GRIP2 – Glutamate receptor-interacting protein 2 in Homo sapiens [Q9C0E4]

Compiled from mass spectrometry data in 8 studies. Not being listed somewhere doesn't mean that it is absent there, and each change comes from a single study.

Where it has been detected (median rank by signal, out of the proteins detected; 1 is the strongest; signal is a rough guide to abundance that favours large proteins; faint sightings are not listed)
* skeletal muscle | no. 3300 of 5100 (1 study)
* prefrontal cortex | no. 5200 of 8500 (1 study)
* D283 Med cells | no. 6100 of 9600 (1 study)

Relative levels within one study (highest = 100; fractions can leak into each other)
* white adipose tissue 100, stromal vascular fraction 43

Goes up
* late basophilic stage vs proerythroblast/early basophilic stage [FACS-sorted erythroid cells from in vitro differentiation of human CD34+ hematopoietic stem and progenitor cells]: 2.3x (n=4)
* polychromatophilic stage vs late basophilic stage [FACS-sorted erythroid cells from in vitro differentiation of human CD34+ hematopoietic stem and progenitor cells]: 3.1x (n=4)
* orthochromatic stage vs polychromatophilic stage [FACS-sorted erythroid cells from in vitro differentiation of human CD34+ hematopoietic stem and progenitor cells]: 3.3x (n=4)
* ALKAL2 with lorlatinib vs ALKAL2 alone, 24 h [human NB1 neuroblastoma cells]: 1.4x (n=2)
* 7 days after wounding vs 1 day after wounding [full-thickness skin biopsies from leg wounds of healthy older adults]: 2.7x (n=14)

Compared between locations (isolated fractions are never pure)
* primary adipocytes vs stromal vascular fraction [Homo sapiens]: 29x lower (n=7)

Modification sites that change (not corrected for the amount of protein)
* S38 phosphorylation (Q9C0E4): 8 days vs 0 min of differentiation [human pluripotent stem cells differentiating into cerebral organoids]: 2.7x higher (n=4)